**Small molecules in cecal contents of mice mono-colonized with Bacteroides thetaiotaomicron**

Germ-free adult male Swiss Webster mice were colonized with a single strain of Bacteroides thetaiotaomicron, a common human gut commensal that degrades plant and host glycans, and kept four weeks on standard chow before cecal contents were collected. Metabolites were identified by matching to a library of authentic standards.

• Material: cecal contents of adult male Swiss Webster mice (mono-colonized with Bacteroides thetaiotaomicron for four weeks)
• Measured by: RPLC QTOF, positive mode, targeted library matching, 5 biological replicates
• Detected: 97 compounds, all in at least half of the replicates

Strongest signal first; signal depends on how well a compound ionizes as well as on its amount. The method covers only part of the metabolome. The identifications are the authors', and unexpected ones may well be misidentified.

| rank | compound |
| --- | --- |
| 1 | Proline |
| 2 | Leucine or Norleucine |
| 3 | Phenylalanine |
| 4 | Allo-isoleucine or Isoleucine |
| 5 | Choline |
| 6 | Creatinine |
| 7 | Glutamic acid or N-Methyl-aspartic acid |
| 8 | 5-Aminopentanoic acid or Valine |
| 9 | Tryptophan |
| 10 | Methionine |
| 11 | Tyrosine |
| 12 | Creatine |
| 13 | 4-Aminobutyric acid |
| 14 | Methylnicotinic acid |
| 15 | Arginine |
| 16 | Glutamine |
| 17 | N-Acetylneuraminic acid |
| 18 | Nicotinamide |
| 19 | Hexose phosphate |
| 20 | Lysine |
| 21 | 1-Aminocyclopropane-1-carboxylic acid |
| 22 | Aspartic acid |
| 23 | Inosine |
| 24 | Spermidine |
| 25 | Serine |
| 26 | Betaine |
| 27 | N-Acetyllysine |
| 28 | Urocanic acid |
| 29 | Glycerophosphocholine |
| 30 | 2-Aminoadipic acid |
| 31 | Guanosine |
| 32 | Cinnamoylglycine |
| 33 | N-Acetylasparagine |
| 34 | Galactitol or Mannitol |
| 35 | Pyroglutamic acid |
| 36 | N-Acetylmethionine |
| 37 | Histidine |
| 38 | Allantoin |
| 39 | CAR 12:0 |
| 40 | 4-Guanidinobutanoic acid |
| 41 | Asparagine |
| 42 | Pipecolic acid |
| 43 | Cytidine |
| 44 | Trigonelline |
| 45 | Pyridoxamine |
| 46 | Uracil |
| 47 | N6,N6,N6-Trimethyllysine |
| 48 | Carnitine |
| 49 | Palmitic acid |
| 50 | Homocitrulline |
| 51 | Acetylcarnitine |
| 52 | CAR 3:0 |
| 53 | 5'-Methylthioadenosine |
| 54 | Adenosine |
| 55 | 5-Hydroxytryptophan |
| 56 | Agmatine |
| 57 | Gluconolactone or Gulonic acid gamma-lactone |
| 58 | Methyl indole-3-acetate |
| 59 | Deoxycytidine |
| 60 | N-Acetylputrescine |
| 61 | 2-Aminophenol |
| 62 | 1-Methylnicotinamide |
| 63 | Aspartyl-phenylalanine |
| 64 | Amino(4-hydroxycyclohexyl)acetic acid |
| 65 | Rhamnose or Fucose |
| 66 | Taurine |
| 67 | 1-Methyladenosine |
| 68 | Coproporphyrin III |
| 69 | Azelaic acid |
| 70 | Xanthurenic acid |
| 71 | Thymine |
| 72 | Hexosamine |
| 73 | Arabitol or Xylitol |
| 74 | Ornithine |
| 75 | 4-Pyridoxic acid |
| 76 | Erythritol or Threitol |
| 77 | Uridine |
| 78 | 2,6-Dimethoxybenzoic acid |
| 79 | Lumichrome |
| 80 | Suberic acid |
| 81 | Adenine |
| 82 | Bicine |
| 83 | CAR 10:0 |
| 84 | S-Adenosylhomocysteine |
| 85 | Pentadecanoic acid |
| 86 | Thymidine |
| 87 | 5-Hydroxylysine |
| 88 | Ferulic acid |
| 89 | 4-Hydroxyphenylacetic acid |
| 90 | Isovalerylglycine |
| 91 | CAR 8:0 |
| 92 | Hexose |
| 93 | Nicotinamide mononucleotide |
| 94 | Indole-3-butyric acid |
| 95 | Cystine |
| 96 | N-Acetylaspartic acid |
| 97 | Hippuric acid |

Amino acids such as proline, leucine and phenylalanine dominate. N-acetylneuraminic acid (sialic acid) is present, consistent with the ability of B. thetaiotaomicron to release sialic acid from host mucin glycans, and 4-aminobutyric acid (GABA), which Bacteroides species can produce, also ranks fairly high.